Caytaxin (ATCAY) in Homo sapiens

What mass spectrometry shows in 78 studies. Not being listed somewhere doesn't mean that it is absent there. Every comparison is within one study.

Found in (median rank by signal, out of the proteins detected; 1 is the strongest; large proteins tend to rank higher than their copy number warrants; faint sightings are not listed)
perirhinal cortex [rank 920 of 4900 (1 study)]
cerebral cortex [rank 1200 of 5500 (5 studies, 650 to 2100)]
temporal cortex [rank 1200 of 4800 (2 studies, 1100 to 1200)]
frontal cortex [rank 1000 of 3700 (5 studies, 910 to 1500)]
entorhinal cortex [rank 1200 of 4800 (1 study)]
premotor cortex [rank 1100 of 3700 (1 study)]
brain [rank 1300 of 4700 (5 studies, 700 to 2000)]
CA1 region of hippocampus [rank 1400 of 5300 (1 study)]
occipital cortex [rank 1300 of 3800 (1 study)]
hippocampus [rank 1400 of 4100 (4 studies, 1200 to 2100)]
parietal cortex [rank 1300 of 3700 (1 study)]
double-positive cells [rank 1700 of 5800 (1 study)]
neurons [rank 1700 of 5800 (1 study)]
temporal lobe [rank 1400 of 3800 (1 study)]
middle temporal gyrus [rank 1300 of 3200 (1 study)]
iPSC-derived neurons [rank 2000 of 6900 (5 studies, 1500 to 3900)]
prefrontal cortex [rank 990 of 1600 (3 studies, 900 to 2800)]
sensorimotor cortex [rank 1500 of 3200 (1 study)]
substantia nigra [rank 1900 of 5000 (2 studies, 960 to 2800)]
iPSC-derived midbrain dopaminergic neurons [rank 2300 of 6800 (2 studies, 860 to 3800)]
induced neurons [rank 2400 of 6700 (4 studies, 2000 to 3700)]
white matter [rank 2500 of 6900 (1 study)]
pluripotent stem cell-derived neurons [rank 1900 of 4100 (1 study)]
cortical neurons [rank 1400 of 2200 (1 study)]
olfactory bulb [rank 1800 of 3300 (1 study)]
hippocampal graft (Homo sapiens with Mus musculus) [rank 2800 of 7600 (1 study)]
cerebral organoids [rank 2800 of 6600 (2 studies, 2400 to 3100)]
cortical plate [rank 1800 of 2600 (1 study)]
cerebellum [rank 2200 of 3700 (3 studies, 1700 to 2300)]
cortical organoids [rank 2500 of 4900 (3 studies, 1800 to 2600)]
neural progenitor cells [rank 2800 of 5700 (1 study)]
midbrain organoids [rank 2400 of 4400 (2 studies, 1200 to 3700)]
glioblastoma tumor [rank 2100 of 3100 (1 study)]
SK-N-BE(2) cells [rank 3000 of 5600 (1 study)]
paraganglioma [rank 2400 of 3500 (1 study)]
telencephalic organoids [rank 3100 of 5900 (1 study)]
neuroblastoma cells [rank 2600 of 3800 (1 study)]
dentate gyrus [rank 3000 of 4900 (1 study)]
brainstem [rank 2800 of 4000 (1 study)]
iPSC-derived cortical neurons [rank 3300 of 5500 (2 studies, 2300 to 4300)]
iPSC-derived neural cells [rank 4100 of 8300 (1 study)]
SK-N-BE(2) cells (Homo sapiens with Human alphaherpesvirus 3) [rank 3400 of 5600 (1 study)]
NB1 cells [rank 4600 of 8300 (2 studies, 3700 to 5600)]
induced pluripotent stem cells [rank 5200 of 9600 (3 studies, 4900 to 6600)]
glioblastoma [rank 5200 of 8300 (2 studies, 4200 to 6300)]
iPSC-derived neuronal cells [rank 5000 of 7600 (1 study)]
iPSC-derived dopaminergic neurons [rank 5400 of 8800 (1 study)]
SH-SY5Y cells [rank 5000 of 7300 (2 studies, 4700 to 5200)]
medulloblastoma [rank 5700 of 8200 (1 study)]
medulloblastoma tumor [rank 5800 of 8300 (1 study)]
embryoid bodies [rank 6600 of 9500 (1 study)]

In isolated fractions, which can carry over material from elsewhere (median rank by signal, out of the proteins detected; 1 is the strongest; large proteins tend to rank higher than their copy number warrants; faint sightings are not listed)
iPSC-derived motor neurons, synaptosomes [rank 670 of 3300 (1 study)]
angular gyrus, Sarkosyl-soluble fraction [rank 800 of 4000 (1 study)]

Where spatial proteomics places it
cytosol [iNeurons]

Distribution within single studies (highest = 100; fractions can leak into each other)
MDA-MB-157 cells 100, BT-20 cells 67, CAL-51 cells 58, HCC1419 cells 56, down to HCC1143 cells 48

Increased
neurons vs neural progenitor cells, in cortical neurons differentiated from human induced pluripotent stem cells vs neural progenitor cells differentiated from human induced pluripotent stem cells: 3.5x (n=6)
cortical organoids (IDMA medium) vs undifferentiated iPSCs, in 10-week cortical organoids differentiated from human induced pluripotent stem cells vs human induced pluripotent stem cells (UCLiOO017-A-1 line): 20x (n=3)
cortical organoids (BrainPhys medium) vs undifferentiated iPSCs, in 10-week cortical organoids differentiated from human induced pluripotent stem cells vs human induced pluripotent stem cells (UCLiOO017-A-1 line): 15x (n=3)
14 days of differentiation (PBS) vs undifferentiated, in human neural stem cells differentiated in culture for 14 days vs human neural stem cells in culture: 7.8x (n=3)
Ngn2-induced neurons (18 days) vs hiPSCs, in human hiPSC-derived Ngn2-induced neurons vs human hiPSCs: 94x (n=2)
day 8 vs day 0 of neuronal differentiation, in H9 human embryonic stem cells differentiating into induced neurons by NGN2 induction: 1.9x (n=2)
day 10 vs day 0 of neuronal differentiation, in H9 human embryonic stem cells differentiating into induced neurons by NGN2 induction: 2.7x (n=2)
day 12 vs day 0 of neuronal differentiation, in H9 human embryonic stem cells differentiating into induced neurons by NGN2 induction: 3.4x (n=2)
9 days of differentiation vs undifferentiated iPSCs, in human iPSC-derived NGN2-induced glial-free excitatory neurons (igNeurons) differentiated from iPSCs: 3.6x (n=3)
day 40 neurons vs undifferentiated iPSCs, in human iPSC-derived NGN2-induced glial-free excitatory neurons (igNeurons) differentiated from iPSCs: 3.9x (n=3)
ATG12 knockout vs wild type, in human H9 embryonic stem cell-derived induced neurons at day 20 of differentiation: 1.4x (n=4)
day 7 of neuronal induction vs undifferentiated iPSCs, in human iPSC-derived cells carrying doxycycline-inducible NGN2, cultured feeder-free: 39x (n=3)
day 14 of neuronal induction vs undifferentiated iPSCs, in human iPSC-derived cells carrying doxycycline-inducible NGN2, cultured feeder-free: 51x (n=3)
iPSC 201B7 vs parental dermal fibroblasts, in human induced pluripotent stem cells 201B7 vs human dermal fibroblasts HDF1388 in culture: quantified only in iPSC (n=3)
day 7 of neuronal differentiation vs undifferentiated iPSCs, in human KOLF2.1J iPSCs differentiated into neurons in culture: 3.3x (n=5)
day 10 of neuronal differentiation vs undifferentiated iPSCs, in human KOLF2.1J iPSCs differentiated into neurons in culture: 5.4x (n=5)
day 14 of neuronal differentiation vs undifferentiated iPSCs, in human KOLF2.1J iPSCs differentiated into neurons in culture: 8x (n=5)
day 21 of neuronal differentiation vs undifferentiated iPSCs, in human KOLF2.1J iPSCs differentiated into neurons in culture: 9x (n=5)
day 28 of neuronal differentiation vs undifferentiated iPSCs, in human KOLF2.1J iPSCs differentiated into neurons in culture: 6.5x (n=5)
differentiated vs undifferentiated, wild type, in human SH-SY5Y neuroblastoma cells: 6.2x (n=3)
retinoic acid then retinoic acid plus TPA in 10% FBS for 6 days vs undifferentiated, in human SH-SY5Y neuroblastoma cells: 1.7x (n=3)

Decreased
embryoid bodies vs iPSCs, in embryoid bodies differentiated from human hi12 iPSCs vs human hi12 induced pluripotent stem cells: 1.8x (n=3)
cerebral amyloid angiopathy vs non-demented controls (Braak 0-3), in frontal cortex tissue homogenates from human donors: 1.8x (n=5)
day 1 vs day 0 of neuronal differentiation, in H9 human embryonic stem cells differentiating into induced neurons by NGN2 induction: 2.1x (n=2)
day 2 vs day 0 of neuronal differentiation, in H9 human embryonic stem cells differentiating into induced neurons by NGN2 induction: 2.3x (n=2)
day 4 vs day 0 of neuronal differentiation, in H9 human embryonic stem cells differentiating into induced neurons by NGN2 induction: 2.6x (n=2)
day 17 of differentiation vs day 0, in human induced pluripotent stem cells differentiated into keratinocytes in culture: quantified only in Day 0 (n=5)
HSV-1 (MOI 1, 5 days) vs mock infection, in human iPSC-derived (KOLF2.1J) neurons differentiated for 21 days: 1.7x (n=3)

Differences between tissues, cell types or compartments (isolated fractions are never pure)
density fraction 4 (endo-lysosomal-enriched EVs) vs fraction 1 (plasma membrane-enriched EVs), in extracellular vesicles isolated by density gradient from postmortem brain tissue of individuals with Alzheimer's disease: 2x higher (n=8)
isolated cerebral vessels vs bulk cortical tissue, in cortical brain tissue of healthy adult humans: 7.3x lower (n=4)
hSYN1::dTomato+ neurons vs SOX2::EGFP+ progenitors at day 40, in Homo sapiens: 1.8x higher (n=3)
hSYN1::dTomato+ neurons vs SOX2::EGFP+ progenitors at day 60, in Homo sapiens: 1.7x higher (n=3)
hSYN1::dTomato+ neurons vs SOX2::EGFP+ progenitors at day 90, in Homo sapiens: 1.7x higher (n=3)
hSYN1::dTomato+ neurons vs SOX2::EGFP+ progenitors at day 120, in Homo sapiens: 1.4x higher (n=3)
white matter vs cortex in control brain, in laser-microdissected formalin-fixed post-mortem human brain tissue: 44x lower (n=3)